Title: PRODH Proline dehydrogenase in Gallus gallus [F1NRZ9]

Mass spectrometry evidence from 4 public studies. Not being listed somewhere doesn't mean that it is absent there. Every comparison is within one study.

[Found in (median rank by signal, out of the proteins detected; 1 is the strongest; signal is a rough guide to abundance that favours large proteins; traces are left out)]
* brain	rank 3300 of 6300 (1 study)
* midbrain	rank 3300 of 5800 (1 study)
* liver	rank 3400 of 5300 (1 study)

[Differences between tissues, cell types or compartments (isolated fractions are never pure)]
* migrasomes (trypsin) vs cell body [Gallus gallus embryo cells]: 2.2x higher (n=2)